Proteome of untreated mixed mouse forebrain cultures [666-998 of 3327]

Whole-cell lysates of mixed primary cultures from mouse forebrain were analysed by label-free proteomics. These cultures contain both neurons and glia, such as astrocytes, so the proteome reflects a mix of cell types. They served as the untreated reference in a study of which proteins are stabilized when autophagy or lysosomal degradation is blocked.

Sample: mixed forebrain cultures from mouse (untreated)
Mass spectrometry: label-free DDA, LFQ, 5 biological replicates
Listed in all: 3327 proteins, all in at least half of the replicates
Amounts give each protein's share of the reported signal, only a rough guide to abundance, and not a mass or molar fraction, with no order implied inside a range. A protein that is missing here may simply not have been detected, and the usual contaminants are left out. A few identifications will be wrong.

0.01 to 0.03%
Abcd3 ATP-binding cassette sub-family D member 3 [P55096]
Abi2 Abl interactor 2 [P62484]
Abr Active breakpoint cluster region-related protein [Q5SSL4]
Acaa2 3-ketoacyl-CoA thiolase, mitochondrial [Q8BWT1]
Acaca Acetyl-CoA carboxylase 1 [Q5SWU9]
Acadm Medium-chain specific acyl-CoA dehydrogenase, mitochondrial [P45952]
Acsf2 Medium-chain acyl-CoA ligase ACSF2, mitochondrial [Q8VCW8]
Acsl1 Long-chain-fatty-acid--CoA ligase 1 [P41216]
Acss1 Acetyl-coenzyme A synthetase 2-like, mitochondrial [Q99NB1]
Actr1b Beta-centractin [Q8R5C5]
Afg3l2 Mitochondrial inner membrane m-AAA protease component AFG3L2 [Q8JZQ2]
Agpat1 1-acyl-sn-glycerol-3-phosphate acyltransferase alpha [O35083]
Ahsa1 Activator of 90 kDa heat shock protein ATPase homolog 1 [Q8BK64]
Akap5 A-kinase anchor protein 5 [D3YVF0]
Aldh4a1 Delta-1-pyrroline-5-carboxylate dehydrogenase, mitochondrial [Q8CHT0]
Alyref THO complex subunit 4 [O08583]
Ank3 Ankyrin-3 [G5E8K5]
Anxa6 Annexin A6 [P14824]
Ap1m1 AP-1 complex subunit mu-1 [P35585]
Apmap Adipocyte plasma membrane-associated protein [Q9D7N9]
App Amyloid-beta precursor protein [P12023]
Arhgef2 Rho guanine nucleotide exchange factor 2 [Q60875]
Arpc5 Actin-related protein 2/3 complex subunit 5 [Q9CPW4]
Atad1 Outer mitochondrial transmembrane helix translocase [Q9D5T0]
Atl1 Atlastin-1 [Q8BH66]
Atp1b2 Sodium/potassium-transporting ATPase subunit beta-2 [P14231]
Atp2b4 Plasma membrane calcium-transporting ATPase 4 [Q6Q477]
Atp5mj ATP synthase F(0) complex subunit j, mitochondrial [P56379]
Atp6v1f V-type proton ATPase subunit F [Q9D1K2]
Banf1 Barrier-to-autointegration factor [O54962]
Bcap31 B-cell receptor-associated protein 31 [Q61335]
Brsk1 Serine/threonine-protein kinase BRSK1 [Q5RJI5]
Cacna2d1 Voltage-dependent calcium channel subunit alpha-2/delta-1 [O08532]
Camk2g Calcium/calmodulin-dependent protein kinase type II subunit gamma [Q923T9]
Cap2 Adenylyl cyclase-associated protein 2 [Q9CYT6]
Cbr1 Carbonyl reductase [NADPH] 1 [P48758]
Cd200 OX-2 membrane glycoprotein [O54901]
Cdc42bpb Serine/threonine-protein kinase MRCK beta [Q7TT50]
Cdh13 Cadherin-13 [Q9WTR5]
Cds2 Phosphatidate cytidylyltransferase 2 [Q99L43]
Celf2 CUGBP Elav-like family member 2 [Q9Z0H4]
Cend1 Cell cycle exit and neuronal differentiation protein 1 [Q9JKC6]
Cep170 Centrosomal protein of 170 kDa [Q6A065]
Cfl2 Cofilin-2 [P45591]
Clu Clusterin [Q06890]
Cntnap2 Contactin-associated protein-like 2 [Q9CPW0]
Copb1 Coatomer subunit beta [Q9JIF7]
Copg1 Coatomer subunit gamma-1 [Q9QZE5]
Cops4 COP9 signalosome complex subunit 4 [O88544]
Coro1a Coronin-1A [O89053]
Cox6c Cytochrome c oxidase subunit 6C [Q9CPQ1]
Cox7c Cytochrome c oxidase subunit 7C, mitochondrial [P17665]
Cpe Carboxypeptidase E [Q00493]
Cplx1 Complexin-1 [P63040]
Cplx2 Complexin-2 [P84086]
Cspg5 Chondroitin sulfate proteoglycan 5 [Q71M36]
Ctbp1 C-terminal-binding protein 1 [O88712]
Ctnnd1 Catenin delta-1 [P30999]
Cttn Src substrate cortactin [Q60598]
Cyb5b Cytochrome b5 type B [Q9CQX2]
Cyb5r1 NADH-cytochrome b5 reductase 1 [Q9DB73]
Cyp2d22 Cytochrome P450 [Q9JKY7]
Cyp46a1 Cholesterol 24-hydroxylase [Q9WVK8]
Dcakd Dephospho-CoA kinase domain-containing protein [Q8BHC4]
Dclk2 Serine/threonine-protein kinase DCLK2 [Q6PGN3]
Ddx1 ATP-dependent RNA helicase DDX1 [Q91VR5]
Dhx15 ATP-dependent RNA helicase DHX15 [O35286]
Dlg2 Disks large homolog 2 [Q91XM9]
Dmtn Dematin [Q9WV69]
Dnaja2 DnaJ homolog subfamily A member 2 [Q9QYJ0]
Dnajb11 DnaJ homolog subfamily B member 11 [Q99KV1]
Dstn Destrin [Q9R0P5]
Dynll2 Dynein light chain 2, cytoplasmic [Q9D0M5]
Dynlrb1 Dynein light chain roadblock-type 1 [P62627]
Eci1 Enoyl-CoA delta isomerase 1, mitochondrial [P42125]
Eef1d Elongation factor 1-delta [P57776]
Eftud2 116 kDa U5 small nuclear ribonucleoprotein component [O08810]
Ehd1 EH domain-containing protein 1 [Q9WVK4]
Eif2s1 Eukaryotic translation initiation factor 2 subunit 1 [Q6ZWX6]
Eif2s3x Eukaryotic translation initiation factor 2 subunit 3, X-linked [Q9Z0N1]
Eif3a Eukaryotic translation initiation factor 3 subunit A [P23116]
Eif3b Eukaryotic translation initiation factor 3 subunit B [Q8JZQ9]
Eif3c Eukaryotic translation initiation factor 3 subunit C [Q8R1B4]
Eif3f Eukaryotic translation initiation factor 3 subunit F [Q9DCH4]
Eif3m Eukaryotic translation initiation factor 3 subunit M [Q99JX4]
Eif4a2 Eukaryotic initiation factor 4A-II [P10630]
Eif4a3 Eukaryotic initiation factor 4A-III [Q91VC3]
Eif4g1 Eukaryotic translation initiation factor 4 gamma 1 [Q6NZJ6]
Elavl3 ELAV-like protein 3 [Q60900]
Eps15l1 Epidermal growth factor receptor substrate 15-like 1 [Q60902]
Erc1 ELKS/Rab6-interacting/CAST family member 1 [Q99MI1]
Ergic1 Endoplasmic reticulum-Golgi intermediate compartment protein 1 [Q9DC16]
Erlin2 Erlin-2 [Q8BFZ9]
Esd S-formylglutathione hydrolase [Q9R0P3]
Etfb Electron transfer flavoprotein subunit beta [Q9DCW4]
Etfdh Electron transfer flavoprotein-ubiquinone oxidoreductase, mitochondrial [Q921G7]
Fabp3 Fatty acid-binding protein, heart [P11404]
Faf2 FAS-associated factor 2 [Q3TDN2]
Fam162a Protein FAM162A [Q9D6U8]
Fdps Farnesyl pyrophosphate synthase [Q920E5]
Fkbp2 Peptidyl-prolyl cis-trans isomerase FKBP2 [P45878]
Fkbp8 Peptidyl-prolyl cis-trans isomerase FKBP8 [O35465]
Flna Filamin-A [Q8BTM8]
Fxyd6 FXYD domain-containing ion transport regulator 6 [Q9D164]
Fyn Tyrosine-protein kinase Fyn [P39688]
Gad1 Glutamate decarboxylase 1 [P48318]
Gad2 Glutamate decarboxylase 2 [P48320]
Gatm Glycine amidinotransferase, mitochondrial [Q9D964]
Get3 ATPase GET3 [O54984]
Gfm1 Elongation factor G, mitochondrial [Q8K0D5]
Glg1 Golgi apparatus protein 1 [Q61543]
Gm2a Ganglioside GM2 activator [Q60648]
Gm5093 [E9PZB3]
Gmfb Glia maturation factor beta [Q9CQI3]
Gna11 Guanine nucleotide-binding protein subunit alpha-11 [P21278]
Gnaz Guanine nucleotide-binding protein G(z) subunit alpha [O70443]
Gnb2 Guanine nucleotide-binding protein G(I)/G(S)/G(T) subunit beta-2 [P62880]
Gpd1l Glycerol-3-phosphate dehydrogenase 1-like protein [Q3ULJ0]
Gpm6b Neuronal membrane glycoprotein M6-b [P35803]
Gpr158 Metabotropic glycine receptor [Q8C419]
Grpel1 GrpE protein homolog 1, mitochondrial [Q99LP6]
Gsk3b Glycogen synthase kinase-3 beta [Q9WV60]
Gucy1b1 Guanylate cyclase soluble subunit beta-1 [O54865]
H1-1 Histone H1.1 [P43275]
H1-5 Histone H1.5 [P43276]
Hadhb Trifunctional enzyme subunit beta, mitochondrial [Q99JY0]
Hdlbp Vigilin [Q8VDJ3]
Hebp1 Heme-binding protein 1 [Q9R257]
Hepacam Hepatic and glial cell adhesion molecule [Q640R3]
Hibch 3-hydroxyisobutyryl-CoA hydrolase, mitochondrial [Q8QZS1]
Hmgcl Hydroxymethylglutaryl-CoA lyase, mitochondrial [P38060]
Hnrnpab Heterogeneous nuclear ribonucleoprotein A/B [Q99020]
Hnrnpdl Heterogeneous nuclear ribonucleoprotein D-like [Q9Z130]
Homer1 Homer protein homolog 1 [Q9Z2Y3]
Hpcal4 Hippocalcin-like protein 4 [Q8BGZ1]
Hprt1 Hypoxanthine-guanine phosphoribosyltransferase [P00493]
Hsbp1 Heat shock factor-binding protein 1 [Q9CQZ1]
Iars1 Isoleucine--tRNA ligase, cytoplasmic [Q8BU30]
Ipo7 Importin-7 [Q9EPL8]
Itsn1 Intersectin-1 [Q9Z0R4]
Ivd Isovaleryl-CoA dehydrogenase, mitochondrial [Q9JHI5]
Kcnab2 Voltage-gated potassium channel subunit beta-2 [P62482]
Kgd4 Alpha-ketoglutarate dehydrogenase component 4 [Q9CQX8]
Kif1a Kinesin-like protein KIF1A [P33173]
Kif21b Kinesin-like protein KIF21B [Q9QXL1]
Kif5b Kinesin-1 heavy chain [Q61768]
Klc1 Kinesin light chain 1 [O88447]
Ktn1 Kinectin [Q61595]
Lamtor5 Ragulator complex protein LAMTOR5 [Q9D1L9]
Lancl2 LanC-like protein 2 [Q9JJK2]
Lap3 Cytosol aminopeptidase [Q9CPY7]
Lmna Prelamin-A/C [P48678]
Maoa Amine oxidase [flavin-containing] A [Q64133]
Mapk8ip3 C-Jun-amino-terminal kinase-interacting protein 3 [Q9ESN9]
Marcksl1 MARCKS-related protein [P28667]
Mat2a S-adenosylmethionine synthase isoform type-2 [Q3THS6]
Me3 NADP-dependent malic enzyme, mitochondrial [Q8BMF3]
Mmut Methylmalonyl-CoA mutase, mitochondrial [P16332]
Mpp2 MAGUK p55 subfamily member 2 [Q9WV34]
Mrpl12 Large ribosomal subunit protein bL12m [Q9DB15]
Mtco1 Cytochrome c oxidase subunit 1 [P00397]
Mtdh Protein LYRIC [Q80WJ7]
Mthfd1l Monofunctional C1-tetrahydrofolate synthase, mitochondrial [Q3V3R1]
Mtnd5 NADH-ubiquinone oxidoreductase chain 5 [P03921]
Mtpn Myotrophin [P62774]
Mybbp1a Myb-binding protein 1A [Q7TPV4]
Myo6 Unconventional myosin-VI [Q64331]
Nap1l4 Nucleosome assembly protein 1-like 4 [Q78ZA7]
Ncald Neurocalcin-delta [Q91X97]
Ncln BOS complex subunit NCLN [Q8VCM8]
Ndrg2 Protein NDRG2 [Q9QYG0]
Ndufa2 NADH dehydrogenase [ubiquinone] 1 alpha subcomplex subunit 2 [Q9CQ75]
Ndufa5 NADH dehydrogenase [ubiquinone] 1 alpha subcomplex subunit 5 [Q9CPP6]
Ndufb6 NADH dehydrogenase [ubiquinone] 1 beta subcomplex subunit 6 [Q3UIU2]
Ndufb8 NADH dehydrogenase [ubiquinone] 1 beta subcomplex subunit 8, mitochondrial [Q9D6J5]
Ndufc2 NADH dehydrogenase [ubiquinone] 1 subunit C2 [Q9CQ54]
Ndufs6 NADH dehydrogenase [ubiquinone] iron-sulfur protein 6, mitochondrial [P52503]
Ndufs7 NADH dehydrogenase [ubiquinone] iron-sulfur protein 7, mitochondrial [Q9DC70]
Ndufv2 NADH dehydrogenase [ubiquinone] flavoprotein 2, mitochondrial [Q9D6J6]
Necap1 Adaptin ear-binding coat-associated protein 1 [Q9CR95]
Nefh Neurofilament heavy polypeptide [P19246]
Neo1 Neogenin [P97798]
Nes Nestin [Q6P5H2]
Nfasc Neurofascin [Q810U3]
Nomo1 BOS complex subunit NOMO1 [Q6GQT9]
Npm1 Nucleophosmin [Q61937]
Nrgn Neurogranin [P60761]
Nrxn1 Neurexin-1 [Q9CS84]
Nrxn2 Neurexin-2 [E9Q7X7]
Nrxn3 Neurexin-3 [Q6P9K9]
Nsdhl Sterol-4-alpha-carboxylate 3-dehydrogenase, decarboxylating [Q9R1J0]
Nsfl1c NSFL1 cofactor p47 [Q9CZ44]
Nucb1 Nucleobindin-1 [Q02819]
Ola1 Obg-like ATPase 1 [Q9CZ30]
Opcml Opioid binding protein/cell adhesion molecule-like [G5E8G3]
Pacs1 Phosphofurin acidic cluster sorting protein 1 [Q8K212]
Pals2 Protein PALS2 [Q9JLB0]
Pccb Propionyl-CoA carboxylase beta chain, mitochondrial [Q99MN9]
Pcdh1 Protocadherin 1 [F7BJK1]
Pcmt1 Protein-L-isoaspartate(D-aspartate) O-methyltransferase [P23506]
Pcp4 Calmodulin regulator protein PCP4 [P63054]
Pcyox1 Prenylcysteine oxidase 1 [Q9CQF9]
Pde2a cGMP-dependent 3',5'-cyclic phosphodiesterase [Q922S4]
Pdxp Chronophin [P60487]
Pea15 Astrocytic phosphoprotein PEA-15 [Q62048]
Pgd 6-phosphogluconate dehydrogenase, decarboxylating [Q9DCD0]
Pgls 6-phosphogluconolactonase [Q9CQ60]
Pgm1 Phosphoglucomutase-1 [Q9D0F9]
Pgrmc1 Membrane-associated progesterone receptor component 1 [O55022]
Phf24 PHD finger protein 24 [Q80TL4]
Pi4ka Phosphatidylinositol 4-kinase alpha [E9Q3L2]
Picalm Phosphatidylinositol-binding clathrin assembly protein [Q7M6Y3]
Pigs GPI-anchor transamidase component PIGS [Q6PD26]
Pin1 Peptidyl-prolyl cis-trans isomerase NIMA-interacting 1 [Q9QUR7]
Pip4k2b Phosphatidylinositol 5-phosphate 4-kinase type-2 beta [Q80XI4]
Pip5k1c Phosphatidylinositol 4-phosphate 5-kinase type-1 gamma [O70161]
Pld3 5'-3' exonuclease PLD3 [O35405]
Plppr4 Phospholipid phosphatase-related protein type 4 [Q7TME0]
Plxna1 Plexin-A1 [P70206]
Por NADPH--cytochrome P450 reductase [P37040]
Ppa2 Inorganic pyrophosphatase 2, mitochondrial [Q91VM9]
Ppid Peptidyl-prolyl cis-trans isomerase D [Q9CR16]
Prkar1a cAMP-dependent protein kinase type I-alpha regulatory subunit [Q9DBC7]
Prkce Protein kinase C epsilon type [P16054]
Prkcg Protein kinase C gamma type [P63318]
Prkcsh Glucosidase 2 subunit beta [O08795]
Prodh Proline dehydrogenase 1, mitochondrial [Q9WU79]
Prrt2 Proline-rich transmembrane protein 2 [E9PUL5]
Prxl2a Peroxiredoxin-like 2A [Q9CYH2]
Psmc3 26S proteasome regulatory subunit 6A [O88685]
Psmd12 26S proteasome non-ATPase regulatory subunit 12 [Q9D8W5]
Psmd13 26S proteasome non-ATPase regulatory subunit 13 [Q9WVJ2]
Psmd3 26S proteasome non-ATPase regulatory subunit 3 [P14685]
Psmd6 26S proteasome non-ATPase regulatory subunit 6 [Q99JI4]
Psmd7 26S proteasome non-ATPase regulatory subunit 7 [P26516]
Pspc1 Paraspeckle component 1 [Q8R326]
Ptbp2 Polypyrimidine tract-binding protein 2 [Q91Z31]
Pura Transcriptional activator protein Pur-alpha [P42669]
Pycr2 Pyrroline-5-carboxylate reductase 2 [Q922Q4]
Rab1b Ras-related protein Rab-1B [Q9D1G1]
Rab21 Ras-related protein Rab-21 [P35282]
Rab31 Ras-related protein Rab-31 [Q921E2]
Rab3c Ras-related protein Rab-3C [P62823]
Rack1 Small ribosomal subunit protein RACK1 [P68040]
Rap2a Ras-related protein Rap-2a [Q80ZJ1]
Rapgef4 Rap guanine nucleotide exchange factor 4 [Q9EQZ6]
Rgs7 Regulator of G-protein signaling 7 [O54829]
Rhot1 Mitochondrial Rho GTPase 1 [Q8BG51]
Rpl12 Large ribosomal subunit protein uL11 [P35979]
Rpl14 Large ribosomal subunit protein eL14 [Q9CR57]
Rpl17 Large ribosomal subunit protein uL22 [Q9CPR4]
Rpl22 Large ribosomal subunit protein eL22 [P67984]
Rpl23 Large ribosomal subunit protein uL14 [P62830]
Rpl27 Large ribosomal subunit protein eL27 [P61358]
Rpl27a Large ribosomal subunit protein uL15 [P14115]
Rpl5 Large ribosomal subunit protein uL18 [P47962]
Rpl7 Large ribosomal subunit protein uL30 [P14148]
Rpl8 Large ribosomal subunit protein uL2 [P62918]
Rpl9 Large ribosomal subunit protein uL6 [P51410]
Rplp1 Large ribosomal subunit protein P1 [P47955]
Rps10 Small ribosomal subunit protein eS10 [P63325]
Rps12 Small ribosomal subunit protein eS12 [P63323]
Rps15 Small ribosomal subunit protein uS19 [P62843]
Rps15a Small ribosomal subunit protein uS8 [P62245]
Rps16 Small ribosomal subunit protein uS9 [P14131]
Rps19 Small ribosomal subunit protein eS19 [Q9CZX8]
Rps26 Small ribosomal subunit protein eS26 [P62855]
Rps3a Small ribosomal subunit protein eS1 [P97351]
Rps9 Small ribosomal subunit protein uS4 [Q6ZWN5]
Rras2 Ras-related protein R-Ras2 [P62071]
Rrbp1 Ribosome-binding protein 1 [Q99PL5]
Rtcb RNA-splicing ligase RtcB homolog [Q99LF4]
Ryr2 Ryanodine receptor 2 [E9Q401]
Sacm1l Phosphatidylinositol-3-phosphatase SAC1 [Q9EP69]
Scp2 Sterol carrier protein 2 [P32020]
Sdhb Succinate dehydrogenase [ubiquinone] iron-sulfur subunit, mitochondrial [Q9CQA3]
Sec22b Vesicle-trafficking protein SEC22b [O08547]
Septin2 Septin-2 [P42208]
Septin9 Septin-9 [Q80UG5]
Sf3b1 Splicing factor 3B subunit 1 [Q99NB9]
Sf3b3 Splicing factor 3B subunit 3 [Q921M3]
Shmt2 Serine hydroxymethyltransferase, mitochondrial [Q9CZN7]
Skp1 S-phase kinase-associated protein 1 [Q9WTX5]
Slc1a4 Neutral amino acid transporter A [O35874]
Slc25a1 Tricarboxylate transport protein, mitochondrial [Q8JZU2]
Slc27a1 Long-chain fatty acid transport protein 1 [Q60714]
Slc4a8 Electroneutral sodium bicarbonate exchanger 1 [Q8JZR6]
Slc6a11 Sodium- and chloride-dependent GABA transporter 3 [P31650]
Slc6a17 Sodium-dependent neutral amino acid transporter SLC6A17 [Q8BJI1]
Slc7a5 Large neutral amino acids transporter small subunit 1 [Q9Z127]
Slc8a2 Sodium/calcium exchanger 2 [Q8K596]
Snap47 Synaptosomal-associated protein 47 [Q8R570]
Snrpd1 Small nuclear ribonucleoprotein Sm D1 [P62315]
Srgap2 SLIT-ROBO Rho GTPase-activating protein 2 [Q91Z67]
Srgap3 SLIT-ROBO Rho GTPase-activating protein 3 [Q812A2]
Srm Spermidine synthase [Q64674]
Strap Serine-threonine kinase receptor-associated protein [Q9Z1Z2]
Stx12 Syntaxin-12 [Q9ER00]
Stx7 Syntaxin-7 [O70439]
Surf4 Surfeit locus protein 4 [Q64310]
Syngr3 Synaptogyrin-3 [Q8R191]
Syt2 Synaptotagmin-2 [P46097]
Tagln3 Transgelin-3 [Q9R1Q8]
Taldo1 Transaldolase [Q93092]
Tecr Very-long-chain enoyl-CoA reductase [Q9CY27]
Timm13 Mitochondrial import inner membrane translocase subunit Tim13 [P62075]
Timm44 Mitochondrial import inner membrane translocase subunit TIM44 [O35857]
Timm50 Mitochondrial import inner membrane translocase subunit TIM50 [Q9D880]
Tm9sf2 Transmembrane 9 superfamily member 2 [P58021]
Tmed2 Transmembrane emp24 domain-containing protein 2 [Q9R0Q3]
Tmed9 Transmembrane emp24 domain-containing protein 9 [Q99KF1]
Tmem65 Transmembrane protein 65 [Q4VAE3]
Tnik Traf2 and NCK-interacting protein kinase [P83510]
Tnr Tenascin-R [Q8BYI9]
Tom1l2 TOM1-like protein 2 [Q5SRX1]
Tomm22 Mitochondrial import receptor subunit TOM22 homolog [Q9CPQ3]
Tppp Tubulin polymerization-promoting protein [Q7TQD2]
Trim28 Transcription intermediary factor 1-beta [Q62318]
Trim3 Tripartite motif-containing protein 3 [Q9R1R2]
Trio Triple functional domain protein [Q0KL02]
Tsn Translin [Q62348]
Tst Thiosulfate sulfurtransferase [P52196]
Txndc12 Thioredoxin domain-containing protein 12 [Q9CQU0]
Ube2l3 Ubiquitin-conjugating enzyme E2 L3 [P68037]
Ube2o (E3-independent) E2 ubiquitin-conjugating enzyme UBE2O [Q6ZPJ3]
Ube2v2 Ubiquitin-conjugating enzyme E2 variant 2 [Q9D2M8]
Ubr4 E3 ubiquitin-protein ligase UBR4 [A2AN08]
Uqcrh Cytochrome b-c1 complex subunit 6, mitochondrial [P99028]
Vat1l Synaptic vesicle membrane protein VAT-1 homolog-like [Q80TB8]
Wars1 Tryptophan--tRNA ligase, cytoplasmic [P32921]
Wasf1 Actin-binding protein WASF1 [Q8R5H6]
Wdr37 WD repeat-containing protein 37 [Q8CBE3]
Wdr47 WD repeat-containing protein 47 [Q8CGF6]